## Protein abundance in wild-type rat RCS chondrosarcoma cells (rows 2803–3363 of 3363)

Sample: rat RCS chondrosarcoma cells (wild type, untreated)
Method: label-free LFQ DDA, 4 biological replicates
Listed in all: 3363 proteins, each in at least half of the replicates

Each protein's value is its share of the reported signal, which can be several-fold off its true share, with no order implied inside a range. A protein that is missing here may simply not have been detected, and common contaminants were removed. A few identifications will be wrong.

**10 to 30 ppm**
A0A0G2JXG5
A0A0G2K226
A0A0G2K7N7
Aak1 (AP2-associated protein kinase 1)
Aars2 (Alanine--tRNA ligase, mitochondrial)
Abcc3 (ATP-binding cassette sub-family C member 3)
Abhd4 ((Lyso)-N-acylphosphatidylethanolamine lipase)
Acadm (Medium-chain specific acyl-CoA dehydrogenase, mitochondrial)
Accs (1-aminocyclopropane-1-carboxylate synthase-like)
Acsl4 (Long-chain-fatty-acid--CoA ligase 4)
Adam22 (ADAM metallopeptidase domain 22)
Add1 (Alpha-adducin)
Adnp (Activity-dependent neuroprotector homeobox protein)
Ahctf1 (AT hook containing transcription factor 1)
Anapc7 (Anaphase promoting complex subunit 7)
Ankrd39
Ankrd52 (Ankyrin repeat domain 52)
Ano10 (Anoctamin)
Ap3s1 (Adaptor related protein complex 3 subunit sigma 1)
Ap3s2 (Adaptor related protein complex 3 subunit sigma 2)
Ap5s1 (Adaptor related protein complex 5 subunit sigma 1)
Apaf1 (Apoptotic protease-activating factor 1)
Appbp2 (Amyloid protein-binding protein 2)
Arap1 (Arf-GAP with Rho-GAP domain, ANK repeat and PH domain-containing protein 1)
Arih1 (E3 ubiquitin-protein ligase ARIH1)
Arl2bp (ADP-ribosylation factor-like protein 2-binding protein)
Arl6ip5 (PRA1 family protein 3)
Armc9 (LisH domain-containing protein ARMC9)
Arpc1a (Actin-related protein 2/3 complex subunit 1A)
Arpin (Arpin)
Ascc3 (Activating signal cointegrator 1 complex subunit 3)
Asl (Argininosuccinate lyase)
Atg5 (Autophagy protein 5)
B4galnt3 (Beta-1,4-N-acetylgalactosaminyltransferase)
Bcl2l13 (Bcl2-like 13)
Braf (non-specific serine/threonine protein kinase)
Brat1 (Integrator complex assembly factor BRAT1)
Camsap1 (Calmodulin-regulated spectrin-associated protein 1)
Ccdc124 (Coiled-coil domain containing 124)
Ccdc22 (Coiled-coil domain-containing protein 22)
Ccnk (Cyclin-K)
Ccz1 (CCZ1 homolog, vacuolar protein trafficking and biogenesis associated)
Cd2bp2 (CD2 antigen cytoplasmic tail-binding protein 2)
Cdk19 (cyclin-dependent kinase)
Cdk9 (Cyclin-dependent kinase 9)
Cds2 (Phosphatidate cytidylyltransferase 2)
Cenpp (Centromere protein P)
Cggbp1 (CGG triplet repeat binding protein 1)
Champ1
Chid1 (Chitinase domain-containing protein 1)
Ckmt1 (Creatine kinase U-type, mitochondrial)
Clasp2 (CLIP-associating protein 2)
Cog6 (Conserved oligomeric Golgi complex subunit 6)
Col12a1 (Collagen type XII alpha 1 chain)
Copz1 (Coatomer subunit zeta)
Coro1c (Coronin)
Cox6b1 (Cytochrome c oxidase subunit 6B1)
Cpq (Carboxypeptidase Q)
Cpsf7 (Cleavage and polyadenylation specificity factor subunit 7)
Crebbp (Histone lysine acetyltransferase CREBBP)
Csk (Tyrosine-protein kinase CSK)
Cspg4 (Chondroitin sulfate proteoglycan 4)
Csrp1 (Cysteine and glycine-rich protein 1)
Cul2 (Cullin 2)
Cux1 (Homeobox protein cut-like 1)
Cwc15 (Spliceosome-associated protein CWC15 homolog)
Czib (CXXC motif containing zinc binding protein)
Dcaf13 (DDB1- and CUL4-associated factor 13)
Dcaf7
Dhx16 (Pre-mRNA-splicing factor ATP-dependent RNA helicase DHX16)
Dhx40 (Probable ATP-dependent RNA helicase DHX40)
Dido1 (Death-inducer obliterator 1)
Dis3 (DIS3 homolog, exosome endoribonuclease and 3'-5' exoribonuclease)
Dlgap5 (Dlgap5 protein)
Dph5 (diphthine methyl ester synthase)
Dtd1 (D-tyrosyl-tRNA(Tyr) deacylase)
Dync2h1 (Cytoplasmic dynein 2 heavy chain 1)
Efr3a (Protein EFR3 homolog A)
Emc10 (ER membrane protein complex subunit 10)
Emc4 (ER membrane protein complex subunit 4)
Emg1 (18S rRNA (pseudouridine(1248)-N1)-methyltransferase)
Eogt (EGF domain-specific O-linked N-acetylglucosamine transferase)
Eps15 (Epidermal growth factor receptor pathway substrate 15)
Espl1 (separase)
Esyt2 (Extended synaptotagmin-2)
Exosc3 (Ribosomal RNA-processing protein 40)
Exosc9 (Exosome complex component RRP45)
Fam101a
Fcho2 (F-BAR domain only protein 2)
Fdft1 (Squalene synthase)
Frs2 (Fibroblast growth factor receptor substrate 2)
Fxn (Frataxin, mitochondrial)
Gak (Cyclin-G-associated kinase)
Gatd1 (Glutamine amidotransferase-like class 1 domain-containing protein 1)
Gcc1 (GRIP and coiled-coil domain-containing protein 1)
Gemin4 (Gem (nuclear organelle) associated protein 4)
Get4 (Sad1 and UNC84 domain containing 1)
Ghdc (GH3 domain containing)
Git2 (ARF GTPase-activating protein GIT2)
Gm2a (GM2 ganglioside activator)
Gna13 (Guanine nucleotide-binding protein subunit alpha-13)
Gnaq (Guanine nucleotide-binding protein G(q) subunit alpha)
Golga4 (Golgin subfamily A member 4)
Gpatch11 (G patch domain-containing protein 11)
Gpcpd1 (Glycerophosphocholine phosphodiesterase GPCPD1)
Gsk3b (Glycogen synthase kinase-3 beta)
Gtf3c2 (General transcription factor 3C polypeptide 2)
Gtf3c3 (General transcription factor IIIC subunit 3)
Hacl1 (2-hydroxyacyl-CoA lyase 1)
Haus5 (HAUS augmin-like complex, subunit 5)
Herc4 (Probable E3 ubiquitin-protein ligase HERC4)
Hint2 (Histidine triad nucleotide binding protein 2)
Ifrd2 (Interferon-related developmental regulator 2)
Ints10 (Integrator complex subunit 10)
Irf3 (Interferon regulatory factor 3)
Irgq
Itsn2 (Intersectin 2)
Kif4a (Kinesin-like protein)
Kif5c (Kinesin heavy chain isoform 5C)
Klhdc10 (Kelch domain-containing protein 10)
Lamtor3 (Ragulator complex protein LAMTOR3)
Las1l (LAS1-like, ribosome biogenesis factor)
Ldhb (L-lactate dehydrogenase B chain)
Llph (Protein LLP homolog)
LOC100361830 (Translocating chain-associated membrane protein)
LOC100911860 (Ubiquitin carboxyl-terminal hydrolase)
Lrrc57 (Leucine-rich repeat-containing protein 57)
Lsm2 (LSM2 homolog, U6 small nuclear RNA and mRNA degradation associated)
Lyar (Cell growth-regulating nucleolar protein)
M0R6W5
Mad1l1 (Mitotic arrest deficient 1 like 1)
Mak16
Man2c1 (Alpha-mannosidase 2C1)
Map2k3 (mitogen-activated protein kinase kinase)
Mat2b (Methionine adenosyltransferase 2 subunit beta)
Mcat (Malonyl-CoA-acyl carrier protein transacylase)
Med23 (Mediator of RNA polymerase II transcription subunit 23)
Med24 (Mediator of RNA polymerase II transcription subunit 24)
Mgat2 (Alpha-1,6-mannosyl-glycoprotein 2-beta-N-acetylglucosaminyltransferase)
Micu1 (Calcium uptake protein 1, mitochondrial)
Mnat1
Mnd1 (Meiotic nuclear division protein 1 homolog)
Mpp2 (MAGUK p55 subfamily member 2)
Mrpl1 (Mitochondrial ribosomal protein L1)
Mrpl15 (Mitochondrial ribosomal protein L15)
Mrpl16 (Large ribosomal subunit protein uL16m)
Mrpl33 (Large ribosomal subunit protein bL33m)
Mrpl47
Mrpl53 (Large ribosomal subunit protein mL53)
Mrps18a (Mitochondrial ribosomal protein S18A)
Mrps24 (Mitochondrial ribosomal protein S24)
Mrps26 (Small ribosomal subunit protein mS26)
Mrps28 (LRRGT00031)
Mrps30 (Mitochondrial ribosomal protein S30)
Mt-nd1 (NADH-ubiquinone oxidoreductase chain 1)
Mta3 (Metastasis associated 1 family, member 3)
Mtg1 (Mitochondrial GTPase 1)
Mtmr9
Ncdn (Neurochondrin)
Ndufb8 (NADH dehydrogenase [ubiquinone] 1 beta subcomplex subunit 8, mitochondrial)
Nek7 (Serine/threonine-protein kinase Nek7)
Nom1 (Nucleolar protein with MIF4G domain 1)
Nosip (Nitric oxide synthase-interacting protein)
Nqo2 (Ribosyldihydronicotinamide dehydrogenase [quinone])
Nr3c1 (Glucocorticoid receptor)
Nsa2 (Ribosome biogenesis protein NSA2 homolog)
Nsmce2 (E3 SUMO-protein ligase NSE2)
Nt5dc1 (5'-nucleotidase domain-containing protein 1)
Nup43 (LOC683983 protein)
Orc2 (Origin recognition complex subunit 2)
Orc4 (Origin recognition complex subunit 4)
Osgep (tRNA N6-adenosine threonylcarbamoyltransferase)
Oxa1l (OXA1L, mitochondrial inner membrane protein)
Oxnad1 (Oxidoreductase NAD-binding domain-containing protein 1)
Pak1ip1
Parg (Poly(ADP-ribose) glycohydrolase)
Pcdh1 (Protocadherin 1)
Pctp (Phosphatidylcholine transfer protein)
Pdk1 ([Pyruvate dehydrogenase (acetyl-transferring)] kinase isozyme 1, mitochondrial)
Pef1 (Peflin)
Pex19 (Peroxisomal biogenesis factor 19)
Pfn2 (Profilin-2)
Pgs1 (CDP-diacylglycerol--glycerol-3-phosphate 3-phosphatidyltransferase)
Phf3 (PHD finger protein 3)
Phpt1
Pi4k2a (Phosphatidylinositol 4-kinase type 2-alpha)
Pik3r4 (Phosphoinositide 3-kinase regulatory subunit 4)
Pin4 (Peptidyl-prolyl cis-trans isomerase)
Plcg2 (1-phosphatidylinositol 4,5-bisphosphate phosphodiesterase gamma-2)
Pop4 (Ribonuclease P protein subunit p29)
Ppil2 (RING-type E3 ubiquitin-protein ligase PPIL2)
Ppil3 (Peptidyl-prolyl cis-trans isomerase-like 3)
Ppm1b (Protein phosphatase 1B)
Ppm1e (Protein phosphatase 1E)
Ppp2r5e (Serine/threonine-protein phosphatase 2A 56 kDa regulatory subunit)
Ppp4c (Serine/threonine-protein phosphatase 4 catalytic subunit)
Ppp4r2 (Protein phosphatase 4, regulatory subunit 2)
Pqbp1 (Polyglutamine-binding protein 1)
Primpol (DNA-directed primase/polymerase protein)
Prkag1 (5'-AMP-activated protein kinase subunit gamma-1)
Prkar2b (cAMP-dependent protein kinase type II-beta regulatory subunit)
Prkg2 (cGMP-dependent protein kinase 2)
Ptar1 (Protein prenyltransferase alpha subunit repeat containing 1)
Pum2 (Pumilio RNA-binding family member 2)
PVR
Pygl (Glycogen phosphorylase, liver form)
Rabggta (Geranylgeranyl transferase type-2 subunit alpha)
Retreg3 (Fam134c protein)
Rfk
Rnf114 (E3 ubiquitin-protein ligase RNF114)
Rnf2 (E3 ubiquitin-protein ligase RING2)
Rngtt (mRNA-capping enzyme)
Rragc (Ras-related GTP-binding protein)
Rrn3 (Rrn3 protein)
Safb2 (Scaffold attachment factor B2)
Scamp1 (Secretory carrier-associated membrane protein 1)
Scyl3 (SCY1 like pseudokinase 3)
Sdc2 (Syndecan-2)
Sdc4 (Syndecan-4)
Sdhc (Succinate dehydrogenase cytochrome b560 subunit, mitochondrial)
Selenof (Selenoprotein F)
Sephs1 (Selenide, water dikinase 1)
Septin10 (Septin-10)
Septin8 (Septin-8)
Setd3 (Actin-histidine N-methyltransferase)
Shoc2 (Leucine-rich repeat protein SHOC-2)
Sltm (SAFB-like transcription modulator)
Smarcb1 (SWI/SNF-related matrix-associated actin-dependent regulator of chromatin subfamily B member 1)
Smc5 (Structural maintenance of chromosomes protein 5)
Smc6 (Structural maintenance of chromosomes protein 6)
Sntb2 (Beta-2-syntrophin)
Sort1 (Sortilin)
Spag7 (Sperm-associated antigen 7)
Srp9 (Signal recognition particle 9 kDa protein)
Stag1 (Cohesin subunit SA)
Stbd1 (Starch-binding domain-containing protein 1)
Steap2 (STEAP2 metalloreductase)
Stxbp3 (Syntaxin binding protein 3)
Synj2bp (Synaptojanin-2-binding protein)
Taf2 (Transcription initiation factor TFIID subunit 2)
Tango6 (Transport and golgi organization 6 homolog)
Tap2 (Antigen peptide transporter 2)
Tax1bp1 (Tax1-binding protein 1 homolog)
Tbc1d13 (TBC1 domain family member 13)
Tbk1 (Serine/threonine-protein kinase TBK1)
Tfb1m (Dimethyladenosine transferase 1, mitochondrial)
Timm8a (Mitochondrial import inner membrane translocase subunit Tim8 A)
Timm8b (Mitochondrial import inner membrane translocase subunit Tim8 B)
Tmem165 (Putative divalent cation/proton antiporter TMEM165)
Tmem87b (Transmembrane protein 87B)
Tnc (Tenascin)
Toe1 (Target of EGR1 protein 1)
Top3b (DNA topoisomerase)
Tp53rkb (non-specific serine/threonine protein kinase)
Tpd52 (Tumor protein D52)
Tprkb (EKC/KEOPS complex subunit Tprkb)
Tra2a (Transformer-2 protein homolog alpha)
Trmt13 (tRNA:m(4)X modification enzyme TRM13)
Trpc4ap
Twf2 (Twinfilin actin-binding protein 2)
Ube2j1 (Ubiquitin-conjugating enzyme E2, J1)
Ubl7 (Ubiquitin-like protein 7)
Ubqln4 (Ubiquilin-4)
Ubr1 (E3 ubiquitin-protein ligase)
Uqcc1 (Ubiquinol-cytochrome c reductase complex assembly factor 1)
Vps45 (Vacuolar protein sorting-associated protein 45)
Vps50 (Syndetin)
Vps51 (Vacuolar protein sorting-associated protein 51 homolog)
Vrk2 (non-specific serine/threonine protein kinase)
Wac (WW domain containing adaptor with coiled-coil)
Wdr3 (WD repeat domain 3)
Wdr91 (WD repeat-containing protein 91)
Wnk4 (Serine/threonine-protein kinase WNK4)
Xpnpep3 (Xaa-Pro aminopeptidase 3)
Xpo4 (Exportin-4)
Xrcc1 (DNA repair protein XRCC1)
Yap1 (Transcriptional coactivator YAP1)
Yme1l1 (ATP-dependent zinc metalloprotease YME1L1)
Ythdf2 (YTH domain-containing family protein)
Zfp275 (Zinc finger protein 275)
Znrd2 (Zinc ribbon domain containing 2)

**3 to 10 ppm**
A0A0G2JTH1
A0A0G2K831
A0A0G2K8X3
Aar2
Abcc4 (ATP-binding cassette subfamily C member 4)
Acot2/Acot1 (Acyl-coenzyme A thioesterase 2, mitochondrial)
Acsl5 (Long-chain-fatty-acid--CoA ligase 5)
Adi1 (Acireductone dioxygenase)
Akap11 (A-kinase anchoring protein 11)
Aldh5a1 (Succinate-semialdehyde dehydrogenase, mitochondrial)
Alg10b (Dol-P-Glc:Glc(2)Man(9)GlcNAc(2)-PP-Dol alpha-1,2-glucosyltransferase)
Alg11 (GDP-Man:Man(3)GlcNAc(2)-PP-Dol alpha-1,2-mannosyltransferase)
Alkbh3 (Alpha-ketoglutarate-dependent dioxygenase alkB homolog 3)
Alx1 (ALX homeobox protein 1)
Ankhd1
Ankrd44 (Ankyrin repeat domain 44)
Ankzf1 (tRNA endonuclease ANKZF1)
Antxr1 (Anthrax toxin receptor 1)
Ap2s1 (AP-2 complex subunit sigma)
Arhgap17 (Rho GTPase-activating protein 17)
Arhgap25 (Rho GTPase activating protein 25)
Armh3 (Armadillo-like helical domain containing 3)
Armt1 (Damage-control phosphatase ARMT1)
Asf1b
Atg4b (Cysteine protease ATG4B)
Atpaf2 (ATP synthase mitochondrial F1 complex assembly factor 2)
Atxn2 (Ataxin 2)
Basp1 (Brain acid soluble protein 1)
Bcap29 (B-cell receptor-associated protein)
Bles03 (UPF0696 protein C11orf68 homolog)
Cacna2d1 (Voltage-dependent calcium channel subunit alpha-2/delta-1)
Camsap2 (Calmodulin-regulated spectrin-associated protein 2)
Carmil1 (Capping protein regulator and myosin 1 linker 1)
Cars2 (Probable cysteine--tRNA ligase, mitochondrial)
Ccdc88a (Coiled coil domain containing 88A)
Cdh2 (Cadherin-2)
Cdkn2a (Cyclin-dependent kinase inhibitor 2A)
Cept1 (Choline/ethanolaminephosphotransferase 1)
Chaf1a (Chromatin assembly factor 1 subunit A)
Chmp1a (Charged multivesicular body protein 1A)
Cnnm3 (Metal transporter)
Coil (Coilin)
Col6a1 (Collagen alpha-1(VI) chain)
Commd10 (COMM domain containing 10)
Coq8b (Atypical kinase COQ8B, mitochondrial)
Cr1l (Complement component receptor 1-like protein)
Creld2 (Protein disulfide isomerase Creld2)
Crip2 (Cysteine-rich protein 2)
Csgalnact1
Cttnbp2nl (CTTNBP2 N-terminal like)
Cyld (Ubiquitin carboxyl-terminal hydrolase CYLD)
Cyp4f17 (Cytochrome P450, family 4, subfamily f, polypeptide 39)
Dctn6
Ddx10 (ATP-dependent RNA helicase)
Dennd4c (DENN domain containing 4C)
Denr (Density-regulated protein)
Dnajc11
Dnajc21 (DnaJ heat shock protein family (Hsp40) member C21)
Dnase2 (Deoxyribonuclease-2-alpha)
Dusp3 (Dual specificity protein phosphatase)
Dync2li1 (Cytoplasmic dynein 2 light intermediate chain 1)
Edil3 (EGF-like repeat and discoidin I-like domain-containing protein 3)
Eif4g3 (Eukaryotic translation initiation factor 4 gamma, 3)
Eloa (Elongin-A)
Ercc6l (DNA excision repair protein ERCC-6-like)
Exosc5 (Exosome component 5)
Fadd (FAS-associated death domain protein)
Fah (Fumarylacetoacetase)
Fam210a (Protein FAM210A)
Fam83h (Family with sequence similarity 83, member H)
Farp2 (FERM, ARHGEF and pleckstrin domain-containing protein 2)
Fez2 (Fasciculation and elongation protein zeta-2)
Fuca2 (Plasma alpha-L-fucosidase)
Galk2 (N-acetylgalactosamine kinase)
Gid4
Gins2 (DNA replication complex GINS protein PSF2)
Gpam (Glycerol-3-phosphate acyltransferase 1, mitochondrial)
Gpc6 (Glypican 6)
Gpx4 (Phospholipid hydroperoxide glutathione peroxidase)
Grhpr (Glyoxylate reductase/hydroxypyruvate reductase)
Gtpbp10 (GTP-binding protein 10)
Hccs (Holocytochrome c-type synthase)
Heatr6 (HEAT repeat-containing protein 6)
Helz (Probable helicase with zinc finger domain)
Herc1 (HECT and RLD domain containing E3 ubiquitin protein ligase family member 1)
Hexim1 (Protein HEXIM1)
Hmbs (Porphobilinogen deaminase)
Ikbkb (Inhibitor of nuclear factor kappa-B kinase subunit beta)
Impact (Protein IMPACT)
Insr (Insulin receptor)
Ints2 (BRCA1 interacting helicase 1)
Ireb2 (Iron-responsive element-binding protein 2)
Itch (E3 ubiquitin-protein ligase)
Itga11 (Integrin subunit alpha 11)
Itpr3 (Inositol 1,4,5-trisphosphate-gated calcium channel ITPR3)
Kat6a (Histone acetyltransferase KAT6A)
Kif11 (Kinesin-like protein)
Kif13b (Kinesin-like protein)
Kif20b (Kinesin-like protein)
Kif7 (Kinesin-like protein)
Krit1 (Krev interaction trapped protein 1)
Lancl1 (Glutathione S-transferase LANCL1)
Ldlr (Low-density lipoprotein receptor)
Lemd2 (LEM domain containing 2)
LOC100362620 (Cyclin-dependent kinases regulatory subunit)
Lpcat4 (Lysophosphatidylcholine acyltransferase 4)
Lrrc8c (Volume-regulated anion channel subunit LRRC8C)
Lsg1 (Large subunit GTPase 1 homolog)
Lsm14b (LSM family member 14B)
Luzp1 (Leucine zipper protein 1)
Ly75 (Lymphocyte antigen 75)
Magt1 (Dolichyl-diphosphooligosaccharide--protein glycosyltransferase subunit MAGT1)
Map2k7 (Dual specificity mitogen-activated protein kinase kinase 7)
Map3k7 (Mitogen-activated protein kinase kinase kinase 7)
Mapk9/Mapk10 (Mitogen-activated protein kinase 9)
Med12 (Mediator complex subunit 12)
Mical1 ([F-actin]-monooxygenase MICAL1)
Mocs2 (Molybdopterin synthase catalytic subunit)
Mphosph10 (U3 small nucleolar ribonucleoprotein protein MPP10)
Mpi (Mannose-6-phosphate isomerase)
Mrpl28 (Large ribosomal subunit protein bL28m)
Mrpl43 (Large ribosomal subunit protein mL43)
Mrpl46 (Large ribosomal subunit protein mL46)
Mrps15 (Small ribosomal subunit protein uS15m)
Mrps33 (Small ribosomal subunit protein mS33)
Mrps36
Mtmr2 (Phosphatidylinositol-3,5-bisphosphate 3-phosphatase MTMR2)
Mvd (Diphosphomevalonate decarboxylase)
Nbn (Nibrin)
Ncoa5 (Nuclear receptor coactivator 5)
Ndufa6 (NADH dehydrogenase [ubiquinone] 1 alpha subcomplex subunit 6)
Ndufaf5 (Arginine-hydroxylase NDUFAF5, mitochondrial)
Ndufb4 (NADH dehydrogenase [ubiquinone] 1 beta subcomplex subunit 4)
Ndufv3 (NADH:ubiquinone oxidoreductase subunit V3)
Noa1 (MMR_HSR1 domain containing protein RGD1359460)
Npc1 (NPC intracellular cholesterol transporter 1)
Nphp4 (Nephrocystin 4)
Nt5c3a (5-nucleotidase)
Ntaq1 (Protein N-terminal glutamine amidohydrolase)
Nudt3 (Diphosphoinositol polyphosphate phosphohydrolase 1)
Oas1a (2'-5'-oligoadenylate synthase 1A)
Olfml3 (Olfactomedin-like protein 3)
Osbpl11 (Oxysterol-binding protein)
Paip2 (Polyadenylate-binding protein-interacting protein 2)
Parp14 (Poly [ADP-ribose] polymerase)
Paxip1 (PAX-interacting protein 1)
Pde6d (Retinal rod rhodopsin-sensitive cGMP 3',5'-cyclic phosphodiesterase subunit delta)
Pex11b (Peroxisomal biogenesis factor 11 beta)
Pfdn4 (Prefoldin subunit 4)
Pgpep1 (Pyroglutamyl-peptidase 1)
Pi4k2b (Phosphatidylinositol 4-kinase type 2-beta)
Pkn2 (Serine/threonine-protein kinase N2)
Pml (PML nuclear body scaffold)
Pms1 (PMS1 homolog 1, mismatch repair system component)
Pnkd (PNKD metallo-beta-lactamase domain containing)
Pnn (Pinin)
Pomk (Protein O-mannose kinase)
Ppil1 (Peptidyl-prolyl cis-trans isomerase)
Ppox (Amine oxidase)
Ppp1cc (Serine/threonine-protein phosphatase PP1-gamma catalytic subunit)
Prune1 (Exopolyphosphatase PRUNE1)
Psip1 (PC4 and SFRS1-interacting protein)
Psmg1 (Proteasome assembly chaperone 1)
Pten (Phosphatidylinositol 3,4,5-trisphosphate 3-phosphatase and dual-specificity protein phosphatase PTEN)
Pus1 (Pseudouridylate synthase 1 homolog)
Pwp2 (Periodic tryptophan protein 2 homolog)
Rab3a (Ras-related protein Rab-3A)
Rab3gap2 (Rab3 GTPase-activating protein non-catalytic subunit)
Rad18 (E3 ubiquitin-protein ligase RAD18)
Rapgef1 (CRK SH3-binding GNRP)
Rapgef2 (Rap guanine nucleotide exchange factor 2)
Rasa1 (Ras GTPase-activating protein 1)
Rbbp5 (Retinoblastoma-binding protein 5)
Ric8b (Chaperone Ric-8B)
Rnf123 (E3 ubiquitin-protein ligase RNF123)
Rpp25l
Rpp40 (Ribonuclease P protein subunit p40)
Rprd1a (Regulation of nuclear pre-mRNA domain-containing protein 1A)
Rrp15 (RRP15-like protein)
Rtn4ip1
Scamp2 (Secretory carrier-associated membrane protein)
Scd2/Scd1 (Stearoyl-CoA desaturase 2)
Scp2 (Sterol carrier protein 2)
Sdc1 (Syndecan-1)
Serpinb9
Setd7 (Histone-lysine N-methyltransferase SETD7)
Sf3b6 (Splicing factor 3B, subunit 6)
Sfswap (Splicing factor, suppressor of white-apricot homolog)
Sh3bgrl (SH3 domain-binding glutamic acid-rich-like protein)
Sin3b
Slc16a3 (Monocarboxylate transporter 4)
Slc1a4 (Amino acid transporter)
Slc39a14 (Metal cation symporter ZIP14)
Slc39a7 (Zinc transporter SLC39A7)
Slc50a1 (Sugar transporter SWEET1)
Smarcal1 (SWI/SNF-related matrix-associated actin-dependent regulator of chromatin subfamily A-like protein 1)
Smg6 (Telomerase-binding protein EST1A)
Snrpc (U1 small nuclear ribonucleoprotein C)
Snx17 (Sorting nexin-17)
Sos1 (SOS Ras/Rac guanine nucleotide exchange factor 1)
Spats2l (SPATS2-like protein)
Spns1 (Protein spinster homolog 1)
Strip1 (Striatin-interacting protein 1)
Stx6 (Syntaxin-6)
Sugp2 (SURP and G patch domain containing 2)
Supv3l1 (ATP-dependent RNA helicase SUPV3L1, mitochondrial)
Syvn1 (RING-type E3 ubiquitin transferase)
Tacc3 (Transforming, acidic coiled-coil containing protein 3)
Taf6 (Transcription initiation factor TFIID subunit 6)
Tap1 (Antigen peptide transporter 1)
Tbc1d23 (TBC1 domain family member 23)
Tcp11l1 (T-complex 11 like 1)
Tctn2 (V-type proton ATPase subunit a)
Tefm (Transcription elongation factor, mitochondrial)
Tes (Testin)
Tex264
Tgfb2 (Transforming growth factor beta-2 proprotein)
Thoc3
Tm9sf1 (Transmembrane 9 superfamily member 1)
Tm9sf2 (Transmembrane 9 superfamily member 2)
Tmed1 (Transmembrane emp24 domain-containing protein 1)
Tmed4 (Transmembrane p24 trafficking protein 4)
Tmed5 (Transmembrane emp24 domain-containing protein 5)
Tmem126a (Transmembrane protein 126A)
Tmem160
Tmem167a (Protein kish)
Tox4/Tox3/Tox2 (TOX high mobility group box family member 4)
Tpk1 (Thiamine pyrophosphokinase)
Trappc1 (Trafficking protein particle complex subunit 1)
Trappc12 (Trafficking protein particle complex subunit 12)
Trappc2b (Trafficking protein particle complex subunit 2B)
Trappc4 (Trafficking protein particle complex subunit 4)
Trim33 (Tripartite motif-containing 33)
Trim5 (Tripartite motif-containing 5)
Trmt1 (tRNA (guanine(26)-N(2))-dimethyltransferase)
Tsc22d4 (TSC22 domain family protein 4)
Tsfm (Elongation factor Ts, mitochondrial)
Tssc4 (U5 small nuclear ribonucleoprotein TSSC4)
Ttc13
Tubgcp5 (Gamma-tubulin complex component)
Tulp3 (Tubby-like protein)
Tut1 (Speckle targeted PIP5K1A-regulated poly(A) polymerase)
Ubac1 (Ubiquitin-associated domain-containing protein 1)
Ube2f (NEDD8-conjugating enzyme UBE2F)
Ube4a (Ubiquitin conjugation factor E4 A)
Unc119b (Malectin)
Use1 (Vesicle transport protein USE1)
Usp32 (Ubiquitin carboxyl-terminal hydrolase)
Usp46 (Ubiquitin carboxyl-terminal hydrolase 46)
Vasp (Vasodilator-stimulated phosphoprotein)
Vps13a (Vacuolar protein sorting 13 homolog A)
Vps37b (VPS37B subunit of ESCRT-I)
Vta1 (Vesicle trafficking 1)
Vti1b (Vesicle transport through interaction with t-SNAREs homolog 1B)
Wdr54 (WD repeat domain 54)
Xrn1 (5'-3' exoribonuclease 1)
Zer1 (Protein zer-1 homolog)
Zfp598 (RING-type E3 ubiquitin transferase)
Zfyve16 (Zinc finger FYVE domain-containing protein 16)
Zgpat (Zinc finger CCCH-type with G patch domain-containing protein)
Znf148 (Zinc finger protein 148)

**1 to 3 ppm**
Arfrp1 (ADP-ribosylation factor-related protein 1)
Clp1 (Polyribonucleotide 5'-hydroxyl-kinase Clp1)
Coasy (Bifunctional coenzyme A synthase)
Commd3 (COMM domain-containing protein 3)
Dock6 (Dedicator of cytokinesis 6)
Dyrk1a (Dual specificity tyrosine-phosphorylation-regulated kinase 1A)
Gulp1 (PTB domain-containing engulfment adapter protein 1)
Haus6 (HAUS augmin like complex subunit 6)
Lig4 (DNA ligase)
Nfatc2ip (NFATC2-interacting protein)
Nop10 (H/ACA ribonucleoprotein complex subunit 3)
Pip4k2b/Pip4k2a (Phosphatidylinositol 5-phosphate 4-kinase type-2 beta)
Rbm12b (RNA binding motif protein 12B)
Sarm1 (NAD(+) hydrolase SARM1)
Slc25a51 (Mitochondrial nicotinamide adenine dinucleotide transporter SLC25A51)
Smcr8 (SMCR8-C9orf72 complex subunit)
Tacc2 (Transforming, acidic coiled-coil containing protein 2)
Tapbpl
Ubr3 (E3 ubiquitin-protein ligase)